**NT-3 growth factor receptor (NTRK3) in Homo sapiens [Q16288]**

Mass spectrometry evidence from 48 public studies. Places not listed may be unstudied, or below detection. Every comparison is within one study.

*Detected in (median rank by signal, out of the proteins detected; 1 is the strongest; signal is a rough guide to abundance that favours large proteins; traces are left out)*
* hippocampal graft (Homo sapiens with Mus musculus)  #770 of 7600 (1 study)
* prefrontal cortex  #1500 of 8500 (1 study)
* parietal cortex  #980 of 3700 (1 study)
* hippocampus  #1400 of 5300 (1 study)
* cerebrospinal fluid  #700 of 1200 (7 studies, 540 to 900)
* CA1 region of hippocampus  #1500 of 5300 (1 study)
* white matter  #1500 of 4700 (2 studies, 1300 to 1800)
* occipital cortex  #1500 of 3800 (1 study)
* brain  #1900 of 5100 (2 studies, 900 to 2900)
* cortical plate  #1400 of 2600 (1 study)
* temporal cortex  #2000 of 4800 (2 studies, 1800 to 2100)
* ventricular zone  #1500 of 2600 (1 study)
* medulloblastoma tumor  #2700 of 8300 (1 study)
* medulloblastoma  #2800 of 7700 (2 studies, 2700 to 2900)
* cerebral cortex  #2500 of 5500 (5 studies, 630 to 3900)
* temporal lobe  #2100 of 3800 (1 study)
* occipital artery  #2300 of 4200 (1 study)
* perirhinal cortex  #2700 of 4900 (1 study)
* entorhinal cortex  #2700 of 4800 (1 study)
* frontal cortex  #3000 of 5300 (2 studies, 1600 to 4300)
* COR-L24 cells  #3900 of 8500 (1 study)
* A549-ACE2 cells (Homo sapiens with Severe acute respiratory syndrome-related coronavirus)  #3300 of 5700 (1 study)
* temporal artery  #2900 of 4200 (1 study)
* A549 cells  #4100 of 8200 (4 studies, 3800 to 4800)
* A549-ACE2 cells  #3600 of 5700 (1 study)
* substantia nigra  #3500 of 5200 (1 study)
* LGG275 astrocytoma cells  #3700 of 5300 (1 study)
* glioma stem cells  #4600 of 8500 (2 studies, 3100 to 6200)
* A549-ACE2 cells (Homo sapiens with Severe acute respiratory syndrome coronavirus 2)  #3900 of 6000 (2 studies, 3600 to 4200)
* iPSC-derived astrocytes (Homo sapiens with JC polyomavirus)  #4500 of 7600 (1 study)
* A549 cells (Homo sapiens with Influenza A virus)  #5300 of 8600 (3 studies, 3900 to 6100)

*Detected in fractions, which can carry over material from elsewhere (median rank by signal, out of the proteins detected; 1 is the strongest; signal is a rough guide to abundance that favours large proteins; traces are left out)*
* A549 cells, early endosomes (Homo sapiens with Influenza A virus)  #760 of 7400 (1 study)
* iPSC-derived astrocytes, extracellular vesicles  #600 of 2700 (1 study)
* A549 cells, late endosomes (Homo sapiens with Influenza A virus)  #1100 of 7200 (1 study)
* angular gyrus, sarkosyl-insoluble fraction  #1700 of 7500 (1 study)

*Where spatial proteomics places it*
* plasma membrane  iNeurons, A549 cells

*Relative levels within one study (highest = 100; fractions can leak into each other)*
* COR-L24 cells 100, TT cells 20

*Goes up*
* ancestral SARS-CoV-2 (3 days) vs UV-inactivated ancestral virus — human Calu-3 lung adenocarcinoma cells — 1.6x (n=3)
* ancestral SARS-CoV-2 (7 days) vs not infected — human Calu-3 lung adenocarcinoma cells — 1.7x (n=3)
* alpha variant SARS-CoV-2 (7 days) vs not infected — human Calu-3 lung adenocarcinoma cells — 1.8x (n=3)
* cortical organoids (IDMA medium) vs undifferentiated iPSCs — 10-week cortical organoids differentiated from human induced pluripotent stem cells vs human induced pluripotent stem cells (UCLiOO017-A-1 line) — quantified only in IDMA organoid (n=3)
* cortical organoids (BrainPhys medium) vs undifferentiated iPSCs — 10-week cortical organoids differentiated from human induced pluripotent stem cells vs human induced pluripotent stem cells (UCLiOO017-A-1 line) — quantified only in BrainPhys organoid (n=3)

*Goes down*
* influenza A virus infection (18 h) vs mock — human A549 cells — 1.8x (n=3)
* 5 µM FRB44 vs untreated — patient-derived GNS166 glioma stem cells cultured as adherent neural stem cell cultures — 3.5x (n=4)
* 5 µM FRB56 vs untreated — patient-derived GNS166 glioma stem cells cultured as adherent neural stem cell cultures — 4.7x (n=4)
* ATG12 knockout vs wild type — human H9 embryonic stem cell-derived induced neurons at day 20 of differentiation — 1.3x (n=4)
* penta ER-phagy receptor knockout vs wild type — human H9 embryonic stem cell-derived induced neurons at day 20 of differentiation — 1.3x (n=4)
* JC polyomavirus infection (day 14) vs mock infection — small extracellular vesicles from the supernatant of human iPSC-derived astrocytes — 1.6x (n=4)
* JC polyomavirus infection (day 21) vs mock infection — small extracellular vesicles from the supernatant of human iPSC-derived astrocytes — 1.6x (n=4)
* JC polyomavirus infection (day 28) vs mock infection — small extracellular vesicles from the supernatant of human iPSC-derived astrocytes — 2.1x (n=4)

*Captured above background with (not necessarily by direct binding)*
* HA-SARS-CoV-2 ORF3 pull-down vs control pull-down — anti-HA pull-downs from human A549 cells expressing HA-tagged viral proteins — 3.9x (n=4)
* endocytosed biotinylated capture vs control capture, hypoxia — streptavidin pull-downs from patient-derived glioblastoma culture U3047MG — 23x (n=3)

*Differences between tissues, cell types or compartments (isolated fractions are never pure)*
* extracellular vesicles vs input CSF — Homo sapiens cerebrospinal fluid — 2.3x lower (n=2, technical repeats)
* white matter vs cortex in control brain — laser-microdissected formalin-fixed post-mortem human brain tissue — 1.9x lower (n=3)